ACAN – Aggrecan core protein, Homo sapiens [P16112]

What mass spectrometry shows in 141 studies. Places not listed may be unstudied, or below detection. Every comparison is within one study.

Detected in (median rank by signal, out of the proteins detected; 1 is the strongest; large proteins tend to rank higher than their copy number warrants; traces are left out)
- NP/inner annulus fibrosus	#1 of 990 (1 study)
- inner annulus fibrosus	#1 of 970 (1 study)
- outer annulus fibrosus	#2 of 1500 (1 study)
- articular cartilage	#2 of 630 (3 studies, 1 to 8)
- cartilage	#2 of 620 (1 study)
- articular cartilage middle zone	#1 of 110 (1 study)
- nucleus pulposus	#3 of 450 (2 studies, 1 to 5)
- cartilage chondrocytes	#11 of 3100 (1 study)
- articular cartilage deep zone	#2 of 99 (1 study)
- articular chondrocytes	#18 of 7200 (1 study)
- articular cartilage superficial zone	#3 of 120 (1 study)
- annulus fibrosus	#5 of 100 (1 study)
- intervertebral disc	#19 of 750 (2 studies, 5 to 33)
- intervertebral disc (Homo sapiens with Mycobacterium tuberculosis)	#52 of 1400 (1 study)
- thoracic aorta	#200 of 6800 (1 study)
- infrarenal aorta	#190 of 2300 (1 study)
- midbrain organoids	#310 of 6300 (1 study)
- femoral artery	#310 of 3600 (1 study)
- coronary artery	#160 of 880 (1 study)
- carotid artery	#220 of 1200 (2 studies, 14 to 420)
- vertebral bone marrow	#180 of 760 (1 study)
- aortic valve	#420 of 3800 (1 study)
- follicular fluid	#230 of 980 (1 study)
- umbilical artery	#170 of 500 (1 study)
- mitral valve	#340 of 1900 (2 studies, 100 to 590)
- carotid atherosclerotic plaque	#450 of 3000 (2 studies, 260 to 630)
- synovial fluid	#200 of 490 (1 study)
- lymph	#150 of 250 (1 study)
- urine	#320 of 1100 (11 studies, middle half 220 to 430)
- cortex-derived Silk-Ovarioids	#240 of 580 (1 study)
- motor cortex	#550 of 3000 (1 study)
- medulla-derived Silk-Ovarioids	#240 of 580 (1 study)
- fibroblasts (Homo sapiens with Murine respirovirus)	#950 of 7300 (1 study)
- vertebra	#860 of 5700 (1 study)
- blood plasma	#320 of 730 (4 studies, 240 to 420)
- meninges	#660 of 2800 (2 studies, 120 to 1200)
- arterial media	#340 of 670 (1 study)
- CA1 region of hippocampus	#970 of 5300 (1 study)
- blood serum	#290 of 450 (1 study)
- mural thrombus	#580 of 1700 (1 study)
- cerebrospinal fluid	#560 of 1500 (2 studies, 240 to 880)
- osteoblasts	#1200 of 7100 (1 study)
- white matter	#1100 of 3600 (3 studies, 780 to 1200)
- left atrium	#1400 of 5300 (1 study)
- skull	#1200 of 4200 (2 studies, 600 to 1900)
- hippocampus	#1200 of 4200 (3 studies, 960 to 1400)
- cerebral cortex	#1400 of 5500 (4 studies, 1000 to 2900)
- pancreatic duct-like organoids	#1200 of 3900 (1 study)
- brainstem	#1300 of 4000 (1 study)
- skull bone marrow	#1400 of 4300 (1 study)
- sonicate fluid	#920 of 1900 (2 studies, 560 to 1300)
- lymph node perfusate	#860 of 1500 (1 study)
- entorhinal cortex	#1600 of 4800 (1 study)
- parietal cortex	#1400 of 3700 (1 study)
- osteosarcoma cells	#2000 of 7100 (1 study)
- temporal artery	#1600 of 4200 (1 study)
- medulla oblongata	#1400 of 2900 (1 study)
- breast tumor	#2200 of 6700 (1 study)
- frontal cortex	#1600 of 3900 (4 studies, 1300 to 1900)
- amniotic fluid	#1100 of 1800 (1 study)
- synovial membrane	#2300 of 7000 (1 study)
- brain	#2000 of 4900 (4 studies, 1600 to 2500)
- temporal cortex	#2000 of 4800 (2 studies, 1700 to 2300)
- occipital artery	#1900 of 4200 (1 study)
- occipital cortex	#1800 of 3800 (1 study)
- sensorimotor cortex	#1700 of 3200 (1 study)
- substantia nigra	#2100 of 5200 (1 study)
- prefrontal cortex	#2800 of 8500 (1 study)
- cerebral organoids	#2300 of 5600 (2 studies, 2100 to 2500)
- high-grade glioma	#2100 of 4600 (1 study)
- olfactory bulb	#1800 of 3300 (1 study)
- foreskin fibroblasts	#2200 of 4800 (1 study)
- nasal mucosa	#2100 of 4000 (1 study)
- diffuse intrinsic pontine glioma cells	#2100 of 3800 (1 study)
- synovial fibroblasts	#2200 of 4100 (2 studies, 1200 to 3200)
- kidney	#2800 of 6400 (1 study)
- premotor cortex	#2200 of 3700 (1 study)
- HFFF-TERT fibroblasts (Homo sapiens with human cytomegalovirus)	#3200 of 7300 (1 study)
- lung	#4000 of 9800 (2 studies, 3000 to 4900)
- dental pulp stem cells	#2800 of 4400 (1 study)
- kidney tubulointerstitium	#3700 of 6800 (1 study)
- perirhinal cortex	#3200 of 4900 (1 study)
- adrenal gland	#3900 of 6900 (2 studies, 3400 to 4400)
- pelvis bone marrow	#3500 of 5500 (1 study)
- pelvis	#3800 of 5400 (1 study)
- giant cell tumor of bone cells	#4300 of 7000 (1 study)
- MD55A3 cells	#5000 of 7700 (1 study)
- colorectal tumor	#6800 of 10000 (1 study)

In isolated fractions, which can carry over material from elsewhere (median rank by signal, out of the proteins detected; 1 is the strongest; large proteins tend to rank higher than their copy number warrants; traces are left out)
- articular cartilage explants, culture medium	#2 of 460 (1 study)
- osteochondral explant culture medium, culture medium	#3 of 450 (1 study)
- stem cells from human exfoliated deciduous teeth, culture medium	#23 of 2100 (1 study)
- ASC52telo cells, extracellular vesicles	#50 of 3700 (1 study)
- synovial fluid, depleted of abundant proteins	#23 of 350 (1 study)
- blood vessel organoids, secretome	#37 of 510 (1 study)
- bone marrow mesenchymal stromal cells, culture medium	#88 of 1900 (1 study)
- cingulate gyrus, sarkosyl-insoluble fraction	#73 of 1100 (1 study)
- medulloblastoma cell lines, extracellular vesicles	#31 of 180 (1 study)
- aorta, anion exchange early peak	#82 of 1200 (1 study)
- aorta, whole extract	#100 of 1200 (1 study)
- aorta, anion exchange late peak	#110 of 1200 (1 study)
- prefrontal cortex, small extracellular vesicles	#76 of 510 (1 study)
- PANC-1 cells, extracellular vesicles	#180 of 2500 (1 study)
- aortic valve, core matrisome extract	#120 of 740 (1 study)
- Brodmann area 39 cortex, sarkosyl-insoluble fraction	#170 of 1200 (1 study)
- glioblastoma cells, culture medium	#250 of 2300 (1 study)
- blood plasma, extracellular vesicles	#210 of 1200 (2 studies, 110 to 320)
- carotid atherosclerotic plaque, extracellular vesicles	#220 of 1100 (1 study)
- bone marrow mesenchymal stem cells, culture medium	#200 of 870 (1 study)
- PC-3 cells, extracellular vesicles	#180 of 670 (1 study)
- blood serum, depleted of abundant proteins	#270 of 1200 (1 study)
- dermal fibroblasts, culture medium	#300 of 1500 (2 studies, 150 to 460)
- aorta, heparin cation exchange peak	#440 of 1900 (1 study)
- angular gyrus, sarkosyl-insoluble fraction	#960 of 7500 (1 study)
- white matter, extracellular vesicles	#670 of 3500 (1 study)
- MDA-MB-231 cells, extracellular vesicles	#560 of 2000 (2 studies, 500 to 620)

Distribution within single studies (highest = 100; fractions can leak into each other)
- fractions of aorta: anion exchange early peak 100, whole extract 61, anion exchange late peak 47
- fractions of aorta: anion exchange late peak 100, whole extract 62, heparin cation exchange peak 6
- fractions of MDA-MB-231 cells: small extracellular vesicles 100, large extracellular vesicles 37

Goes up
- inflammatory cytokines (TNF-alpha, IL-6, sIL-6R) vs untreated [culture medium of human articular cartilage explants]: 3.3-fold (n=3, technical repeats)
- osteogenic induction for 14 days vs growth medium (day 0), mock control cells [human ASC/TERT1 adipose-derived mesenchymal stem cells carrying an empty vector]: quantified only in mock day 14 (n=3)
- osteogenic induction for 14 days vs growth medium (day 0), control shRNA cells [human ASC/TERT1 adipose-derived mesenchymal stem cells carrying a control shRNA vector]: quantified only in shCtrl day 14 (n=3)
- 3 months postpartum vs third trimester of pregnancy [serum from mothers in a mother-infant cohort]: 2.9-fold (n=22)
- rosiglitazone vs solvent control [adipocytes differentiated in culture from stromal vascular fraction cells of human subcutaneous adipose tissue]: 2.3-fold (n=7)
- day 9 of differentiation vs day 0 iPSCs [human Ff-I01 iPSCs differentiated into hepatocyte-like cells in 2D culture]: 2-fold (n=3)
- day 11 of differentiation vs day 0 iPSCs [human Ff-I01 iPSCs differentiated into hepatocyte-like cells in 2D culture]: 4.1-fold (n=3)
- day 13 of differentiation vs day 0 iPSCs [human Ff-I01 iPSCs differentiated into hepatocyte-like cells in 2D culture]: 9.6-fold (n=3)
- day 21 of differentiation vs day 0 iPSCs [human Ff-I01 iPSCs differentiated into hepatocyte-like cells in 2D culture]: 1.9-fold (n=3)

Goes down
- biliary atresia vs healthy controls [blood plasma of infants]: 4.1-fold (n=9)
- rare dermatological genetic disease patients vs control patients [blood plasma from adult human patients with a rare dermatological genetic disease vs blood plasma from adult human control patients]: 2.9-fold (n=5)
- complicated lesion vs atheromatous plaque [human carotid artery tissue]: quantified only in Atheroma (n=5)
- high-grade (degraded) vs low-grade (intact) cartilage from the same patients [chondrocytes freshly isolated from knee cartilage of people with osteoarthritis]: 1.9-fold (n=68)
- subarachnoid hemorrhage vs control [cerebrospinal fluid from human patients]: 1.6-fold (n=4)
- vaccinia virus 12 h vs 18 h mock [human HFFF-TERT fibroblasts]: 1.5-fold (n=3)
- vaccinia virus 18 h vs 18 h mock [human HFFF-TERT fibroblasts]: 1.5-fold (n=3)
- replicative senescent vs proliferative [NP-40-soluble fraction of human IMR90 lung fibroblasts]: quantified only in Proliferative (n=4)
- replicative senescent vs proliferative, both ATP-supplemented [NP-40-soluble fraction of human IMR90 lung fibroblasts]: quantified only in Proliferative ATP (n=4)
- Inflachromene (5 days) vs untreated [proliferative early-passage human IMR90 lung fibroblasts]: quantified only in untreated (n=3)
- DMAG-17 (3 days) vs untreated [proliferative early-passage human IMR90 lung fibroblasts]: quantified only in untreated (n=3)
- serum starvation (0.01% FBS, 1 day) vs complete medium [proliferative early-passage human IMR90 lung fibroblasts]: quantified only in untreated (n=3)
- aneurysm tissue without thrombus vs control aorta [infrarenal abdominal aorta tissue from human adults]: 14-fold (n=5)
- TGF-β for 48 h (samples labelled tgfb_1ug) vs untreated [primary human kidney proximal tubular epithelial cells (hTECs) expanded in culture]: 2.1-fold (n=3)
- TGF-β for 48 h (samples labelled tgfb_2ug) vs untreated [primary human kidney proximal tubular epithelial cells (hTECs) expanded in culture]: 2-fold (n=3)
- palbociclib (7 days) vs DMSO [serum-free culture medium of human MDA-MB-231 breast cancer cells]: 2.1-fold (n=3)
- periprosthetic joint infection vs non-infectious arthroplasty failure [sonicate fluid from arthroplasty components removed at revision surgery from people]: 4.3-fold (n=24)
- TBXT-inhibiting DARPin D4 vs control DARPin E3_5, both with non-targeting sgRNA [human UM-Chor1 chordoma cells expressing Cas9]: quantified only in control (n=3)
- CKD stage 3 vs healthy controls [urine of adult people]: 5.5-fold (n=6)
- CKD stage 5 vs healthy controls [urine of adult people]: 18-fold (n=6)
- CKD stage 5 vs CKD stage 1 [urine of adult people]: 10-fold (n=9)
- recipients 4 weeks after transplantation vs donors before transplantation [urine of people in living kidney transplantation]: 2.7-fold (n=23)

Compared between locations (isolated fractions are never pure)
- anion exchange early peak vs protein extract [guanidine-HCl extracts of thoracic aortic aneurysm tissue from patients]: 1.8-fold higher (n=3)
- anion exchange late peak vs early peak [guanidine-HCl extracts of thoracic aortic aneurysm tissue from patients]: 1.8-fold lower (n=3)
- heparin cation exchange peak vs protein extract [guanidine-HCl extracts of thoracic aortic aneurysm tissue from patients]: 12-fold lower (n=4)
- isolated cerebral vessels vs bulk cortical tissue [cortical brain tissue of healthy adult humans]: 11-fold lower (n=4)
- left atrium vs left ventricle [human heart tissue biopsies from patients undergoing mitral valve surgery]: 13-fold higher (n=3)
- blood vessels vs alveoli [laser-microdissected formalin-fixed paraffin-embedded lung sections from people with idiopathic pulmonary fibrosis]: 13-fold higher (n=3)
- MoVes vs small EVs [extracellular vesicles from human MDA-MB-231 breast cancer cells]: quantified only in sEVs (n=3)
- extracellular vesicle fraction vs soluble factor fraction [serum-free conditioned medium of human MRC5 lung fibroblasts]: 5.6-fold higher (n=5)
- large EVs vs small EVs, both from non-demented controls [Homo sapiens prefrontal cortex]: 220-fold lower (n=3, technical repeats)
- subacromial bursa vs supraspinatus tendon [Homo sapiens]: 9.6-fold lower (n=7)
- white matter vs cortex in control brain [laser-microdissected formalin-fixed post-mortem human brain tissue]: 6.5-fold higher (n=3)